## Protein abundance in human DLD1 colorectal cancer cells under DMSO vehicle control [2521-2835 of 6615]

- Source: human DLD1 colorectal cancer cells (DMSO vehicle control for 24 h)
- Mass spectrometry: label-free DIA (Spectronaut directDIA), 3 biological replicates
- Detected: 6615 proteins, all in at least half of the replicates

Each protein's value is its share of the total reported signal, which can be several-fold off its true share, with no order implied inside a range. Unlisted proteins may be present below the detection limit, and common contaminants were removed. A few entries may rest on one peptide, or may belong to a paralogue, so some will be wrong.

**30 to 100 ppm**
- AATF, Protein AATF
- ABCB1, ATP-dependent translocase ABCB1
- ABCB7, Iron-sulfur clusters transporter ABCB7, mitochondrial
- ABRAXAS2, BRISC complex subunit Abraxas 2
- ACOT9, Acyl-coenzyme A thioesterase 9, mitochondrial
- AGL, Glycogen debranching enzyme
- AGRN, Agrin
- AHR, Aryl hydrocarbon receptor
- AKAP8, A-kinase anchor protein 8
- ANAPC1, Anaphase-promoting complex subunit 1
- ANAPC4, Anaphase-promoting complex subunit 4
- ANAPC5, Anaphase-promoting complex subunit 5
- ANKMY2, Ankyrin repeat and MYND domain-containing protein 2
- ARHGAP18, Rho GTPase-activating protein 18
- ARHGEF12, Rho guanine nucleotide exchange factor 12
- ARIH1, E3 ubiquitin-protein ligase ARIH1
- ARK2N, Protein ARK2N
- ARL2, ADP-ribosylation factor-like protein 2
- ARL6IP1, ADP-ribosylation factor-like protein 6-interacting protein 1
- ASPSCR1, Tether containing UBX domain for GLUT4
- ATG7, Ubiquitin-like modifier-activating enzyme ATG7
- ATP5IF1, ATPase inhibitor, mitochondrial
- BCKDHA, 2-oxoisovalerate dehydrogenase subunit alpha, mitochondrial
- BCL2L1, Bcl-2-like protein 1
- BIN1, Myc box-dependent-interacting protein 1
- BOD1L1, Biorientation of chromosomes in cell division protein 1-like 1
- BPNT2, Golgi-resident adenosine 3',5'-bisphosphate 3'-phosphatase
- C19orf53, Leydig cell tumor 10 kDa protein homolog
- C8orf33, UPF0488 protein C8orf33
- C8orf82, UPF0598 protein C8orf82
- CCDC137, Coiled-coil domain-containing protein 137
- CCDC51, Mitochondrial potassium channel
- CCDC86, Coiled-coil domain-containing protein 86
- CD2BP2, CD2 antigen cytoplasmic tail-binding protein 2
- CDC42BPG, Serine/threonine-protein kinase MRCK gamma
- CDK4, Cyclin-dependent kinase 4
- CDKAL1, Threonylcarbamoyladenosine tRNA methylthiotransferase
- CDKN2AIP, CDKN2A-interacting protein
- CENPF, Centromere protein F
- CFAP206, Cilia- and flagella-associated protein 206
- CFDP1, Craniofacial development protein 1
- CHD1L, Chromodomain-helicase-DNA-binding protein 1-like
- CHML, Rab proteins geranylgeranyltransferase component A 2
- CIP2A, Protein CIP2A
- CIT, Citron Rho-interacting kinase
- CLCC1, Chloride channel CLIC-like protein 1
- CLK3, Dual specificity protein kinase CLK3
- CLN6, Ceroid-lipofuscinosis neuronal protein 6
- CLTA, Clathrin light chain A
- CNOT9, CCR4-NOT transcription complex subunit 9
- COBL, Protein cordon-bleu
- COG7, Conserved oligomeric Golgi complex subunit 7
- COMTD1, Catechol O-methyltransferase domain-containing protein 1
- COQ5, 2-methoxy-6-polyprenyl-1,4-benzoquinol methylase, mitochondrial
- COQ6, Ubiquinone biosynthesis monooxygenase COQ6, mitochondrial
- CPSF1, Cleavage and polyadenylation specificity factor subunit 1
- CPSF2, Cleavage and polyadenylation specificity factor subunit 2
- CRAT, Carnitine O-acetyltransferase
- CREG1, Protein CREG1
- CRNKL1, Crooked neck-like protein 1
- CSK, Tyrosine-protein kinase CSK
- CTCF, Transcriptional repressor CTCF
- DBR1, Lariat debranching enzyme
- DCAF7, DDB1- and CUL4-associated factor 7
- DCBLD1, Discoidin, CUB and LCCL domain-containing protein 1
- DCK, Deoxycytidine kinase
- DCTN2, Dynactin subunit 2
- DCTN3, Dynactin subunit 3
- DDX20, Probable ATP-dependent RNA helicase DDX20
- DDX51, ATP-dependent RNA helicase DDX51
- DERL2, Derlin-2
- DHX16, Pre-mRNA-splicing factor ATP-dependent RNA helicase DHX16
- DNAJB12, DnaJ homolog subfamily B member 12
- DNAJC10, DnaJ homolog subfamily C member 10
- DNAJC17, DnaJ homolog subfamily C member 17
- DPF2, Zinc finger protein ubi-d4
- DPP7, Dipeptidyl peptidase 2
- DUSP12, Dual specificity protein phosphatase 12
- DUSP3, Dual specificity protein phosphatase 3
- ECI1, Enoyl-CoA delta isomerase 1, mitochondrial
- EGFR, Epidermal growth factor receptor
- EHBP1, EH domain-binding protein 1
- EPPK1, Epiplakin
- ERI3, ERI1 exoribonuclease 3
- EXOC2, Exocyst complex component 2
- EXOC3, Exocyst complex component 3
- EXOC5, Exocyst complex component 5
- EXOSC1, Exosome complex component CSL4
- EXOSC7, Exosome complex component RRP42
- FAM162A, Protein FAM162A
- FAR1, Fatty acyl-CoA reductase 1
- FASTKD5, FAST kinase domain-containing protein 5, mitochondrial
- FECH, Ferrochelatase, mitochondrial
- FMR1, Fragile X messenger ribonucleoprotein 1
- GADD45GIP1, Large ribosomal subunit protein mL64
- GATAD2A, Transcriptional repressor p66-alpha
- GATB, Glutamyl-tRNA(Gln) amidotransferase subunit B, mitochondrial
- GBA1, Lysosomal acid glucosylceramidase
- GCLM, Glutamate--cysteine ligase regulatory subunit
- GEMIN4, Gem-associated protein 4
- GFER, FAD-linked sulfhydryl oxidase ALR
- GLE1, mRNA export factor GLE1
- GNAI2, Guanine nucleotide-binding protein G(i) subunit alpha-2
- GOLGA4, Golgin subfamily A member 4
- GOLGA5, Golgin subfamily A member 5
- GOSR1, Golgi SNAP receptor complex member 1
- GRHL2, Grainyhead-like protein 2 homolog
- GSK3B, Glycogen synthase kinase-3 beta
- GTF3C2, General transcription factor 3C polypeptide 2
- GTF3C3, General transcription factor 3C polypeptide 3
- HARS2, Histidine--tRNA ligase, mitochondrial
- HES1, Transcription factor HES-1
- HEXIM1, Protein HEXIM1
- HIGD1A, HIG1 domain family member 1A, mitochondrial
- HOOK1, Protein Hook homolog 1
- HPF1, Histone PARylation factor 1
- HS2ST1, Heparan sulfate 2-O-sulfotransferase 1
- HSD17B11, Estradiol 17-beta-dehydrogenase 11
- HUS1, Checkpoint protein HUS1
- IFI16, Gamma-interferon-inducible protein 16
- IRF3, Interferon regulatory factor 3
- ITPR2, Inositol 1,4,5-trisphosphate-gated calcium channel ITPR2
- JMJD6, Bifunctional arginine demethylase and lysyl-hydroxylase JMJD6
- KANK2, KN motif and ankyrin repeat domain-containing protein 2
- KDM3B, Lysine-specific demethylase 3B
- KIF4A, Chromosome-associated kinesin KIF4A
- KIF5A, Kinesin heavy chain isoform 5A
- KLF5, Krueppel-like factor 5
- LAMTOR3, Ragulator complex protein LAMTOR3
- LARP4B, La-related protein 4B
- LEMD2, LEM domain-containing protein 2
- LIMCH1, LIM and calponin homology domains-containing protein 1
- LONP2, Lon protease homolog 2, peroxisomal
- LSM6, U6 snRNA-associated Sm-like protein LSm6
- LYAR, Cell growth-regulating nucleolar protein
- MAIP1, m-AAA protease-interacting protein 1, mitochondrial
- MAP1S, Microtubule-associated protein 1S
- MAP2K2, Dual specificity mitogen-activated protein kinase kinase 2
- MAPK14, Mitogen-activated protein kinase 14
- MAPKAPK3, MAP kinase-activated protein kinase 3
- MBNL1, Muscleblind-like protein 1
- MCAT, Malonyl-CoA-acyl carrier protein transacylase, mitochondrial
- MED11, Mediator of RNA polymerase II transcription subunit 11
- MESD, LRP chaperone MESD
- MIA3, Transport and Golgi organization protein 1 homolog
- MIF4GD, MIF4G domain-containing protein
- MMTAG2, Multiple myeloma tumor-associated protein 2
- MPHOSPH10, U3 small nucleolar ribonucleoprotein protein MPP10
- MRPL15, Large ribosomal subunit protein uL15m
- MRPL16, Large ribosomal subunit protein uL16m
- MRPL19, Large ribosomal subunit protein bL19m
- MRPL3, Large ribosomal subunit protein uL3m
- MRPL38, Large ribosomal subunit protein mL38
- MRPL40, Large ribosomal subunit protein mL40
- MRPL41, Large ribosomal subunit protein mL41
- MRPL43, Large ribosomal subunit protein mL43
- MRPL45, Large ribosomal subunit protein mL45
- MRPL53, Large ribosomal subunit protein mL53
- MRPL54, Large ribosomal subunit protein mL54
- MRPS10, Small ribosomal subunit protein uS10m
- MRPS16, Small ribosomal subunit protein bS16m
- MRPS18A, Large ribosomal subunit protein mL66
- MRPS18B, Small ribosomal subunit protein mS40
- MRPS30, Large ribosomal subunit protein mL65
- MRRF, Ribosome-recycling factor, mitochondrial
- MRTFB, Myocardin-related transcription factor B
- MT-ND1, NADH-ubiquinone oxidoreductase chain 1
- MTOR, Serine/threonine-protein kinase mTOR
- MTR, Methionine synthase
- NCAPG, Condensin complex subunit 3
- NDOR1, NADPH-dependent diflavin oxidoreductase 1
- NDUFA11, NADH dehydrogenase [ubiquinone] 1 alpha subcomplex subunit 11
- NDUFA2, NADH dehydrogenase [ubiquinone] 1 alpha subcomplex subunit 2
- NDUFAF2, NADH dehydrogenase [ubiquinone] 1 alpha subcomplex assembly factor 2
- NDUFB4, NADH dehydrogenase [ubiquinone] 1 beta subcomplex subunit 4
- NECTIN2, Nectin-2
- NEDD8, Ubiquitin-like protein NEDD8
- NELFA, Negative elongation factor A
- NIPBL, Nipped-B-like protein
- NMD3, 60S ribosomal export protein NMD3
- NOL11, Nucleolar protein 11
- NOTCH2, Neurogenic locus notch homolog protein 2
- NUBP2, Cytosolic Fe-S cluster assembly factor NUBP2
- NUDT16, U8 snoRNA-decapping enzyme
- NUDT2, Bis(5'-nucleosyl)-tetraphosphatase [asymmetrical]
- NUDT4, Diphosphoinositol polyphosphate phosphohydrolase 2
- NUMB, Protein numb homolog
- NUP37, Nucleoporin Nup37
- NUTF2, Nuclear transport factor 2
- OCLN, Occludin
- ORC3, Origin recognition complex subunit 3
- ORC5, Origin recognition complex subunit 5
- OSBP2, Oxysterol-binding protein 2
- OSBPL9, Oxysterol-binding protein-related protein 9
- OSTF1, Osteoclast-stimulating factor 1
- OXA1L, Mitochondrial inner membrane protein OXA1L
- PACSIN3, Protein kinase C and casein kinase substrate in neurons protein 3
- PAFAH1B3, Platelet-activating factor acetylhydrolase IB subunit alpha1
- PAPOLA, Poly(A) polymerase alpha
- PAWR, PRKC apoptosis WT1 regulator protein
- PCCA, Propionyl-CoA carboxylase alpha chain, mitochondrial
- PDP1, [Pyruvate dehydrogenase [acetyl-transferring]]-phosphatase 1, mitochondrial
- PDXK, Pyridoxal kinase
- PERP, p53 apoptosis effector related to PMP-22
- PFKFB3, 6-phosphofructo-2-kinase/fructose-2,6-bisphosphatase 3
- PHF2, Lysine-specific demethylase PHF2
- PHLDB1, Pleckstrin homology-like domain family B member 1
- PIGK, GPI-anchor transamidase
- PMVK, Phosphomevalonate kinase
- POGLUT3, Protein O-glucosyltransferase 3
- POLD3, DNA polymerase delta subunit 3
- POLR1D, DNA-directed RNA polymerases I and III subunit RPAC2
- POLR1G, DNA-directed RNA polymerase I subunit RPA34
- POLR2B, DNA-directed RNA polymerase II subunit RPB2
- POLR3D, DNA-directed RNA polymerase III subunit RPC4
- POP5, Ribonuclease P/MRP protein subunit POP5
- PPIF, Peptidyl-prolyl cis-trans isomerase F, mitochondrial
- PPIH, Peptidyl-prolyl cis-trans isomerase H
- PPP1R14B, Protein phosphatase 1 regulatory subunit 14B
- PPP2R5C, Serine/threonine-protein phosphatase 2A 56 kDa regulatory subunit gamma isoform
- PPP2R5E, Serine/threonine-protein phosphatase 2A 56 kDa regulatory subunit epsilon isoform
- PPP6R2, Serine/threonine-protein phosphatase 6 regulatory subunit 2
- PRRC2B, Protein PRRC2B
- PTGR1, Prostaglandin reductase 1
- PTK2, Focal adhesion kinase 1
- PTPN23, Tyrosine-protein phosphatase non-receptor type 23
- QRSL1, Glutamyl-tRNA(Gln) amidotransferase subunit A, mitochondrial
- QSOX1, Sulfhydryl oxidase 1
- QTRT1, Queuine tRNA-ribosyltransferase catalytic subunit 1
- RAB11FIP1, Rab11 family-interacting protein 1
- RAB5A, Ras-related protein Rab-5A
- RABL3, Rab-like protein 3
- RABL6, Rab-like protein 6
- RAF1, RAF proto-oncogene serine/threonine-protein kinase
- RAPGEF5, Rap guanine nucleotide exchange factor 5
- RBBP5, Retinoblastoma-binding protein 5
- RBM10, RNA-binding protein 10
- RBM5, RNA-binding protein 5
- REPS1, RalBP1-associated Eps domain-containing protein 1
- RHOB, Rho-related GTP-binding protein RhoB
- RHOT2, Mitochondrial Rho GTPase 2
- RIF1, Telomere-associated protein RIF1
- RIOX2, Ribosomal oxygenase 2
- RNF20, E3 ubiquitin-protein ligase BRE1A
- RNF213, E3 ubiquitin-protein ligase RNF213
- RNF4, E3 ubiquitin-protein ligase RNF4
- RP2, Protein XRP2
- RRP8, Ribosomal RNA-processing protein 8
- RRS1, Ribosome biogenesis regulatory protein homolog
- RSRC2, Arginine/serine-rich coiled-coil protein 2
- S100A13, Protein S100-A13
- SCAF8, SR-related and CTD-associated factor 8
- SCAMP1, Secretory carrier-associated membrane protein 1
- SCLY, Selenocysteine lyase
- SCYL2, SCY1-like protein 2
- SGTA, Small glutamine-rich tetratricopeptide repeat-containing protein alpha
- SH3GLB2, Endophilin-B2
- SHROOM3, Protein Shroom3
- SIN3A, Paired amphipathic helix protein Sin3a
- SKIC3, Superkiller complex protein 3
- SLC44A2, Choline transporter-like protein 2
- SNRPC, U1 small nuclear ribonucleoprotein C
- SNTB2, Beta-2-syntrophin
- SNX27, Sorting nexin-27
- SORBS2, Sorbin and SH3 domain-containing protein 2
- SQOR, Sulfide:quinone oxidoreductase, mitochondrial
- STAMBP, STAM-binding protein
- STAT6, Signal transducer and activator of transcription 6
- STEAP3, Metalloreductase STEAP3
- STK26, Serine/threonine-protein kinase 26
- STX6, Syntaxin-6
- SUCLG2, Succinate--CoA ligase [GDP-forming] subunit beta, mitochondrial
- TACC1, Transforming acidic coiled-coil-containing protein 1
- TASOR, Protein TASOR
- TBL2, Transducin beta-like protein 2
- TEX264, Testis-expressed protein 264
- TFG, Protein TFG
- TIPRL, TIP41-like protein
- TMA7, Translation machinery-associated protein 7
- TMEM126A, Transmembrane protein 126A
- TNK1, Non-receptor tyrosine-protein kinase TNK1
- TNPO3, Transportin-3
- TOR1AIP2, Torsin-1A-interacting protein 2
- TPD52L1, Tumor protein D53
- TRIM16, Tripartite motif-containing protein 16
- TRIM21, E3 ubiquitin-protein ligase TRIM21
- TRIM26, Tripartite motif-containing protein 26
- TSPAN8, Tetraspanin-8
- TUBGCP3, Gamma-tubulin complex component 3
- TXLNA, Alpha-taxilin
- UBE2A, Ubiquitin-conjugating enzyme E2 A
- UBE2D1/UBE2D4, Ubiquitin-conjugating enzyme E2 D1
- UBE2Z, Ubiquitin-conjugating enzyme E2 Z
- UBFD1, Ubiquitin domain-containing protein UBFD1
- UBR5, E3 ubiquitin-protein ligase UBR5
- UFD1, Ubiquitin recognition factor in ER-associated degradation protein 1
- URI1, Unconventional prefoldin RPB5 interactor 1
- USP9X, Ubiquitin carboxyl-terminal hydrolase 9X
- USP9Y, Ubiquitin carboxyl-terminal hydrolase 9Y
- UTP3, Something about silencing protein 10
- UXT, Protein UXT
- VAC14, Protein VAC14 homolog
- VPS26B, Vacuolar protein sorting-associated protein 26B
- VPS4A, Vacuolar protein sorting-associated protein 4A
- VPS51, Vacuolar protein sorting-associated protein 51 homolog
- VRK2, Serine/threonine-protein kinase VRK2
- VTA1, Vacuolar protein sorting-associated protein VTA1 homolog
- WASHC4, WASH complex subunit 4
- WBP4, WW domain-binding protein 4
- WDR44, WD repeat-containing protein 44
- WDR55, WD repeat-containing protein 55
- XAB2, Pre-mRNA-splicing factor SYF1
- XPOT, Exportin-T
- ZCCHC8, Zinc finger CCHC domain-containing protein 8
- ZNF280C, Zinc finger protein 280C